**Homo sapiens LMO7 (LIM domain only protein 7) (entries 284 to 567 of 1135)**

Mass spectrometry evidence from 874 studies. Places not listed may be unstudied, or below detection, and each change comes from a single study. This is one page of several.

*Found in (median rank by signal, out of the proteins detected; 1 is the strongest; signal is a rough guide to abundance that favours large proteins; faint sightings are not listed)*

- MFM223 and MDA-MB-231 cells; no. 1900 of 6900 (1 study)
- keratinocytes; no. 1400 of 4000 (2 studies, 1300 to 1600)
- organotypic epidermis; no. 1800 of 6700 (1 study)
- thyroid gland; no. 1500 of 4100 (2 studies, 1400 to 1500)
- saliva (microbial community with Homo sapiens); no. 770 of 1100 (1 study)
- CA1 region of hippocampus; no. 1700 of 5300 (1 study)
- MDA-MB-435 cells; no. 1000 of 2000 (1 study)
- SKM-1 cells; no. 1800 of 6000 (1 study)
- ocular surface; no. 930 of 1600 (1 study)
- RCC4 cells; no. 1900 of 6300 (1 study)
- white matter; no. 1600 of 4700 (2 studies)
- pancreas; no. 1900 of 6200 (3 studies, 690 to 2600)
- MKN cells; no. 1100 of 2200 (1 study)
- DKFZ-BT66 cells; no. 1800 of 5700 (1 study)
- oral squamous cell carcinoma tissue; no. 980 of 1700 (1 study)
- low-grade serous ovarian cancer cells; no. 1400 of 3400 (1 study)
- embryoid bodies; no. 2400 of 9500 (1 study)
- prostate cancer organoids; no. 2000 of 7100 (1 study)
- dermal microvascular endothelial cells; no. 2000 of 6700 (2 studies, 1600 to 2400)
- NUGC cells; no. 1200 of 2200 (1 study)
- right atrial appendage; no. 1500 of 3900 (1 study)
- colon mucosa; no. 1500 of 3700 (4 studies, 1400 to 2500)
- craniopharyngioma; no. 1800 of 5300 (1 study)
- MDA-MB-468 cells; no. 1900 of 6200 (4 studies, 1500 to 2200)
- bronchoalveolar lavage fluid; no. 1100 of 2000 (3 studies, 400 to 3200)
- SNU-387 cells; no. 2000 of 6300 (2 studies, 900 to 3000)
- hepatocytes; no. 1500 of 3500 (7 studies, 960 to 1900)
- DLD-1 cells; no. 1600 of 4200 (8 studies, middle half 1300 to 2200)
- OVCAR-8 cells; no. 2000 of 6300 (2 studies, 460 to 3500)
- ReN-derived astrocytes; no. 1200 of 2300 (1 study)
- C3A cells; no. 1500 of 3400 (1 study)
- SK-HEP-1 cells; no. 1500 of 3600 (1 study)
- MCF7 and T47D cells; no. 2200 of 7400 (1 study)
- dermal lymphatic endothelial cells; no. 1700 of 4600 (1 study)
- chronic lymphocytic leukemia cells; no. 1500 of 3600 (2 studies, 1300 to 1800)
- breast; no. 2000 of 5900 (1 study)
- liver; no. 1800 of 4800 (17 studies, middle half 1500 to 2100)
- pancreatic stellate cells; no. 1300 of 2600 (2 studies, 310 to 2300)
- COR-L24 cells; no. 2400 of 8500 (1 study)
- glioma stem cells; no. 2200 of 7000 (3 studies, 820 to 2900)
- NCH82 cells; no. 1300 of 2600 (1 study)
- Huh-7 Lunet cells; no. 1400 of 2700 (1 study)
- OE33 cells; no. 1800 of 4600 (2 studies, 1400 to 2100)
- carotid atherosclerotic plaque; no. 1700 of 4400 (1 study)
- hippocampus; no. 1700 of 4200 (3 studies, 1500 to 2000)
- KM12C cells; no. 2100 of 6800 (1 study)
- ovarian carcinoma; no. 1700 of 4400 (1 study)
- kidney; no. 1600 of 3900 (5 studies, 950 to 2200)
- HAP1 cells; no. 2200 of 7200 (8 studies, middle half 1200 to 3200)
- SW480 cells; no. 2200 of 6900 (7 studies, 580 to 3400)
- epidermis of skin equivalent; no. 1600 of 3700 (1 study)
- VM-Cub-1 cells; no. 1300 of 2400 (1 study)
- EBC-1 cells; no. 2200 of 7100 (1 study)
- soleus muscle; no. 1800 of 4700 (2 studies, 1600 to 2100)
- stratum corneum; no. 1600 of 3500 (1 study)
- air-liquid interface bronchial epithelial cultures (Homo sapiens with Rhinovirus C); no. 1200 of 1900 (1 study)
- Flp-In 293 cells; no. 2400 of 7700 (1 study)
- MO3.13 cells; no. 1300 of 2400 (2 studies, 760 to 1900)
- RD cells; no. 2400 of 7700 (2 studies, 1700 to 3100)
- AML cells; no. 2100 of 6200 (2 studies, 1400 to 2900)
- head and neck squamous cell carcinoma tumor; no. 2600 of 9200 (1 study)
- endothelial colony forming cells; no. 2500 of 8300 (1 study)
- mammary epithelial and breast cancer cell lines; no. 1800 of 4300 (1 study)
- OE19 cells; no. 1600 of 3200 (1 study)
- LN-229 cells; no. 1200 of 2000 (2 studies, 740 to 1800)
- H292 cells; no. 1100 of 1700 (1 study)
- cervical squamous cell carcinoma cells; no. 2300 of 6300 (1 study)
- lung adenocarcinoma cells; no. 2400 of 7100 (2 studies, 1500 to 3300)
- cerebral cortex; no. 2100 of 5500 (5 studies, 1200 to 3700)
- MCF10A cells; no. 2200 of 6000 (6 studies, 990 to 4100)
- U937 cells; no. 2300 of 6100 (4 studies, 1400 to 3400)
- hCMEC/D3 cells; no. 2100 of 5500 (2 studies, 1100 to 3200)
- stem cell-derived cardiomyocyte aggregates; no. 1800 of 4000 (1 study)
- cerebral organoids; no. 1900 of 4400 (2 studies, 1700 to 2200)
- RKO cells; no. 2300 of 6100 (6 studies, 740 to 2800)
- urothelial tumoroids; no. 1800 of 3800 (1 study)
- SK-MEL-2 cells; no. 2400 of 6600 (1 study)
- tumor pericytes; no. 2200 of 5600 (1 study)
- glioblastoma stem cells; no. 1500 of 2500 (1 study)
- ovarian clear cell carcinoma cells; no. 2400 of 6100 (1 study)
- synovial membrane; no. 2500 of 7000 (1 study)
- U2OS cells; no. 2500 of 7000 (10 studies, middle half 2100 to 3200)
- cardiac microtissues; no. 1600 of 2800 (1 study)
- gingival crevicular fluid (Homo sapiens with microbial community); no. 1500 of 2500 (1 study)
- iPSC-derived endothelial cells; no. 2500 of 6700 (1 study)
- BeWo b30 cells; no. 1800 of 3400 (1 study)
- skin organoid epidermis; no. 2600 of 7100 (1 study)
- left atrium; no. 2300 of 5300 (1 study)
- pancreatic stroma; no. 1400 of 2000 (1 study)
- jejunal mucosa; no. 2500 of 6400 (1 study)
- exocrine pancreas; no. 2400 of 5800 (2 studies, 2300 to 2600)
- A375 cells; no. 2600 of 6800 (7 studies, 980 to 5100)
- amniotic fluid cells; no. 1700 of 2700 (1 study)
- thoracic aorta; no. 2600 of 6800 (1 study)
- HMEC-1 cells; no. 1900 of 3300 (1 study)
- anterior lens capsule; no. 2400 of 5500 (1 study)
- DKFZ-BT40 cells; no. 2400 of 5600 (1 study)
- jejunal enteroids; no. 2600 of 6700 (1 study)
- Huh1 cells; no. 2500 of 5900 (2 studies, 2000 to 3000)
- rectal cancer; no. 2100 of 4000 (1 study)
- embryonic stem cells; no. 2900 of 8000 (4 studies, 1300 to 6300)
- AC16 cells; no. 2600 of 6500 (2 studies, 1400 to 3900)
- transplanted colon organoids; no. 2200 of 4700 (1 study)
- NCI-H660 cells; no. 3200 of 9500 (1 study)
- temporal cortex; no. 2300 of 4800 (2 studies)
- H226 cells; no. 1900 of 3100 (1 study)
- CuFi-5 cells; no. 2000 of 3700 (1 study)
- hepatocyte spheroids; no. 1900 of 3200 (3 studies, 1700 to 2100)
- UM-UC-3 cells; no. 2400 of 5200 (1 study)
- HSC-6 cells; no. 1900 of 3200 (1 study)
- SUM159PT cells; no. 2600 of 6000 (4 studies, 2100 to 3700)
- frontal cortex; no. 2200 of 4100 (3 studies, 2100 to 3200)
- MCF7 cells; no. 2800 of 6600 (13 studies, middle half 2100 to 3400)
- PSN1 cells; no. 3300 of 8900 (1 study)
- iPSC-derived microglia; no. 2900 of 6700 (2 studies, 910 to 4800)
- aortic valve; no. 2200 of 3800 (1 study)
- K029A cells; no. 2800 of 6600 (1 study)
- ML-2 cells; no. 2700 of 5800 (1 study)
- ERα-CALUX cells; no. 2400 of 4700 (1 study)
- skin; no. 2100 of 3700 (7 studies, 1100 to 3500)
- pancreatic cancer cell lines; no. 2100 of 3500 (1 study)
- muscle-tendon tissue; no. 2000 of 3000 (1 study)
- HBEC3-KT cells; no. 2400 of 4600 (1 study)
- RPTEC/TERT1 cells; no. 2100 of 3300 (2 studies, 1800 to 2300)
- cultured cancer cells; no. 3400 of 8300 (1 study)
- HEK293 cells; no. 3100 of 7200 (16 studies, middle half 2400 to 4600)
- pancreatic cancer cells; no. 2900 of 6300 (1 study)
- naive T cells; no. 2700 of 5400 (1 study)
- MIA PaCa-2 cells; no. 3100 of 6700 (2 studies, 2800 to 3400)
- SeAx cells; no. 2200 of 3500 (1 study)
- HUVEC; no. 3000 of 6500 (5 studies, 1500 to 5200)
- placenta barrier model; no. 3200 of 7000 (1 study)
- CaOV3 cells; no. 2700 of 5000 (1 study)
- cultured adipocytes; no. 2900 of 6000 (1 study)
- KURAMOCHI cells; no. 2700 of 5100 (1 study)
- MM.1S cells; no. 3100 of 6800 (3 studies, 1500 to 4000)
- U251 cells; no. 2800 of 5400 (3 studies, 2200 to 3500)
- GAMG cells; no. 3200 of 7000 (2 studies, 2700 to 3700)
- SD-1 cells; no. 2900 of 5700 (1 study)
- breast tumor; no. 2700 of 4900 (3 studies, 1400 to 3900)
- lung endothelial cells; no. 3500 of 8500 (1 study)
- THP-1 cells; no. 3000 of 6100 (4 studies, 2300 to 3700)
- BT-474 cells; no. 3300 of 7300 (2 studies, 1800 to 4900)
- liver sinusoidal endothelial cells; no. 3200 of 6800 (1 study)
- HEK293 Flp-In cells; no. 3600 of 8400 (1 study)
- SEM cells; no. 3600 of 8100 (1 study)
- SK-MEL-147 cells; no. 3600 of 8000 (1 study)
- choroid plexus organoids; no. 3200 of 6300 (1 study)
- U1 cells (Homo sapiens with Human immunodeficiency virus 1); no. 3200 of 6400 (1 study)
- testis; no. 3000 of 5700 (1 study)
- urothelial tumor cells; no. 2400 of 3700 (1 study)
- HCT116 cells; no. 3400 of 7400 (5 studies, 2800 to 3700)
- H4 cells; no. 2900 of 5100 (1 study)
- SH-SY5Y cells; no. 3600 of 8000 (10 studies, middle half 2100 to 4700)
- MelJuSo cells; no. 3300 of 6700 (1 study)
- articular chondrocytes; no. 2600 of 4000 (2 studies, 470 to 4700)
- DAOY cells; no. 3100 of 5900 (2 studies, 2700 to 3600)
- QBI-293 cells; no. 3400 of 7000 (1 study)
- skull; no. 2900 of 5100 (1 study)
- Flp-In T-REx 293 cells; no. 3700 of 8300 (1 study)
- midbrain organoids; no. 3300 of 6300 (1 study)
- THP-1 macrophages; no. 3300 of 6300 (2 studies, 2700 to 3800)
- SKOV3-IP1 cells; no. 3300 of 6300 (1 study)
- OCI-AML5 cells; no. 3200 of 5900 (1 study)
- OVSAHO cells; no. 3000 of 5000 (1 study)
- A431 cells; no. 3800 of 8000 (2 studies, 2000 to 5500)
- iPSC-derived astrocytes (Homo sapiens with JC polyomavirus); no. 3700 of 7600 (1 study)
- induced pluripotent stem cells; no. 3600 of 7100 (5 studies, 1000 to 5000)
- KMS-34 cells; no. 2900 of 4700 (1 study)
- HEK293T cells; no. 3600 of 7100 (14 studies, middle half 3400 to 4100)
- THP-1 macrophages (Homo sapiens with Vaccinia virus); no. 3700 of 7200 (1 study)
- granulosa cells; no. 2900 of 4600 (1 study)
- HK-2 cells (Homo sapiens with Severe acute respiratory syndrome coronavirus 2); no. 2900 of 4300 (1 study)
- kidney endothelial cells; no. 4000 of 8500 (1 study)
- Ewing sarcoma cells; no. 3800 of 7300 (1 study)
- Mono-Mac-6 cells; no. 3400 of 6000 (1 study)
- cortical organoids; no. 3500 of 6100 (1 study)
- SCaBER cells; no. 3300 of 5400 (1 study)
- Jurkat cells; no. 4000 of 7500 (8 studies, middle half 3500 to 4300)
- NCI-H1975 cells; no. 3400 of 5500 (2 studies, 1300 to 5500)
- PNT1A cells; no. 3400 of 5300 (1 study)
- aortic endothelial cells; no. 4300 of 8600 (1 study)
- iPSC-derived macrophages; no. 4400 of 9100 (1 study)
- HEL92.1.7 cells; no. 3600 of 5800 (1 study)
- NIH:OVCAR-3 cells; no. 3300 of 4900 (1 study)
- OVCAR-3 cells; no. 4400 of 8700 (2 studies, 3700 to 5000)
- MOLT-4 cells; no. 3400 of 5000 (1 study)
- tonsil; no. 3400 of 5000 (1 study)
- umbilical vein endothelial cells; no. 3800 of 6300 (2 studies, 3200 to 4400)
- Ramos cells; no. 3900 of 6700 (2 studies, 3700 to 4100)
- skin tumor; no. 3800 of 6500 (1 study)
- MM6 cells; no. 3700 of 5900 (1 study)
- OCI-AML2 cells; no. 3800 of 6100 (1 study)
- brain microvascular endothelial cells; no. 3900 of 6500 (2 studies, 3600 to 4200)
- brain endothelial cells; no. 4500 of 8500 (1 study)
- VCaP cells; no. 3900 of 6300 (2 studies, 3200 to 4700)
- induced hepatocytes; no. 3800 of 5900 (1 study)
- RS4;11 cells; no. 3900 of 5800 (1 study)
- sperm; no. 4200 of 6800 (2 studies, 3300 to 5100)
- SK-BR-3 cells; no. 3800 of 5600 (1 study)
- memory T cells; no. 3800 of 5500 (1 study)
- hippocampal graft (Homo sapiens with Mus musculus); no. 4500 of 7600 (1 study)
- H1299 cells; no. 4600 of 7500 (2 studies, 4200 to 5000)
- liver endothelial cells; no. 4800 of 8400 (1 study)
- HMy2.C1R cells; no. 4700 of 7700 (1 study)
- PANC-1 cells; no. 4600 of 7200 (2 studies, 3800 to 5300)
- KCNR cells; no. 5000 of 8700 (1 study)
- MV4-11 cells; no. 4500 of 6900 (2 studies, 2700 to 6200)
- OPM-2 cells; no. 4900 of 8100 (1 study)
- medulloblastoma; no. 5200 of 8200 (1 study)
- medulloblastoma tumor; no. 5300 of 8300 (1 study)
- lymphoma cell lines; no. 5800 of 9100 (1 study)
- Merkel cell carcinoma xenograft tumor (Homo sapiens with Mus musculus); no. 6900 of 11000 (1 study)

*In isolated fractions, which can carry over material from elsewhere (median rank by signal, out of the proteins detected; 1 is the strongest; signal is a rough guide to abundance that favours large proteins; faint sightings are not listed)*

- fibroblasts, nucleus; no. 35 of 6600 (1 study)
- fibroblasts, nucleus (Homo sapiens with Murine respirovirus); no. 45 of 6600 (1 study)
- Huh7 cells, nucleus; no. 43 of 4200 (1 study)
- PC-3 cells, membranes; no. 67 of 4600 (1 study)
- fibroblasts, organelles (Homo sapiens with Murine respirovirus); no. 120 of 6700 (1 study)
- fibroblasts, organelles; no. 130 of 6700 (1 study)
- fibroblasts, mitochondria; no. 120 of 2300 (1 study)
- stomach, ultrafiltrate below 10 kDa; no. 110 of 1700 (1 study)
- iPSC-derived cardiac fibroblast matrix, decellularized extracellular matrix; no. 210 of 5700 (1 study)
- RPE1 cells, chromatin; no. 240 of 4600 (1 study)
- lung fibroblasts, extracellular matrix; no. 100 of 850 (1 study)
- colorectal cancer cell lines, culture medium; no. 250 of 4100 (1 study)
- stomach, ultrafiltrate fraction (<10 kDa); no. 86 of 410 (1 study)
- cancer-associated fibroblasts, culture medium; no. 270 of 4100 (1 study)
- myotubes, culture medium; no. 260 of 2500 (1 study)
- caudate nucleus, extracellular vesicles; no. 150 of 840 (1 study)
- MRC-5 cells, membranes; no. 170 of 870 (1 study)
- HAP1 cells, nucleus; no. 280 of 2400 (1 study)
- IMR-90 cells, insoluble fraction; no. 500 of 7300 (1 study)
- fibroblasts, cytosol; no. 460 of 6100 (1 study)
- trophectoderm stem cells, nanovesicles; no. 300 of 2100 (1 study)
- cancer-associated myofibroblasts, culture medium; no. 220 of 1000 (1 study)
- fibroblasts, cytosol (Homo sapiens with Murine respirovirus); no. 540 of 5900 (1 study)
- trophectoderm stem cells, cell surface; no. 250 of 1000 (1 study)
- pancreatic cancer cell lines, culture medium; no. 510 of 4100 (1 study)
- glioblastoma cells, mitochondria-associated membranes; no. 700 of 7500 (1 study)
- RPE1 cells, DNA-protein cross-links; no. 440 of 2200 (1 study)
- MDA-MB-231 cells, nucleus; no. 690 of 4600 (1 study)
- lung cancer cell lines, culture medium; no. 660 of 4100 (1 study)
- cerebral cortex, synaptoneurosomes; no. 760 of 5400 (1 study)
- BxPC-3 cells, culture medium; no. 530 of 2600 (1 study)
- HEK293T cells, mitochondria; no. 540 of 2700 (1 study)
- BJ fibroblasts, protein aggregates; no. 410 of 1500 (1 study)
- bone marrow mesenchymal stromal cells, culture medium; no. 480 of 1900 (1 study)
- virions (Zaire ebolavirus with Homo sapiens); no. 630 of 3300 (1 study)
- dermal fibroblasts, extracellular matrix; no. 420 of 1400 (1 study)
- foreskin fibroblasts, cytoplasm; no. 900 of 5900 (1 study)
- liver, low-speed pellet; no. 720 of 3600 (1 study)
- U2OS cells, chromatin; no. 740 of 3600 (2 studies, 710 to 760)
- ARPE-19 cells, early endosomes; no. 630 of 2600 (1 study)
- angular gyrus, sarkosyl-insoluble fraction; no. 1200 of 7500 (1 study)
- A549 cells, early endosomes (Homo sapiens with Influenza A virus); no. 1200 of 7400 (1 study)
- nasal epithelial cells, mucus; no. 900 of 4000 (1 study)
- hippocampus, lysis buffer extract; no. 950 of 4300 (1 study)
- bronchial epithelial cells, mucus; no. 940 of 4000 (1 study)
- engineered vascular tissue, ECM-enriched extract (guanidine); no. 1400 of 7800 (1 study)
- pancreatic cancer cell lines, cell surface; no. 950 of 3600 (1 study)
- ASC52telo cells, extracellular vesicles; no. 980 of 3700 (1 study)
- foreskin fibroblasts, nucleus; no. 1100 of 4500 (1 study)
- engineered vascular tissue, soluble extract; no. 1600 of 8100 (1 study)
- colorectal cancer organoids, culture medium; no. 1100 of 3700 (1 study)
- Huh7 cells, cytoplasm; no. 1400 of 5700 (1 study)

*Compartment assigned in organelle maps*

- cytoplasm; MRC-5 cells, fibroblasts

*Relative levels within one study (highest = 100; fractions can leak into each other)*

- esophagus cancer cell lines 100, pancreas cancer cell lines 89, biliary tract cancer cell lines 86, liver cancer cell lines 84, down to haematopoietic and lymphoid cancer cell lines 26
- HCC1937 cells 100, HCC1954 cells 94, HCC70 cells 62, HCC1569 cells 37, down to LCC2 cells 25
- SUM149PT cells 100, CAL-51 cells 99, HCC1419 cells 86, HCC1143 cells 75, down to MCF7 cells 44
- SUM185PE cells 100, HCC1937 cells 73, MDA-MB-231 cells 63, HCC1599 cells 39, down to MDA-MB-453 cells 31
- hepatic stellate cells 100, hepatocytes 58, liver sinusoidal endothelial cells 4
- foreskin fibroblasts 100, induced pluripotent stem cells 11, embryoid bodies 7
- HT-29 cells 100, RKO cells 24, induced pluripotent stem cells 19
- foreskin fibroblasts 100, embryonic stem cells 14, embryoid bodies 14
- foreskin fibroblasts 100, embryoid bodies 17, embryonic stem cells 16
- SKM-1 cells 100, U-937 cells 60, ML-2 cells 50, SD-1 cells 42, down to NB4 cells 3
- RPMI-7951 cells 100, SK-MEL-1 cells 33, SH-4 cells 32, A375 cells 13, down to SK-MEL-3 cells 10
- SU.86.86 cells 100, TT cells 43, KYSE-270 cells 37, COR-L24 cells 20
- foreskin fibroblasts 100
- iPSC-derived endothelial cells 100, HUVEC 70, induced pluripotent stem cells 20
- fractions of trophectoderm stem cells: nanovesicles 100, whole 98, extracellular vesicles 12
- CAL-33 cells 100, SK-N-AS cells 34, HEK293T cells 33, Jurkat cells 32
- white adipose tissue 100, stromal vascular fraction 26
- RPE1 cells 100, U2OS cells 14, HEK293T cells 5, HCT116 cells 3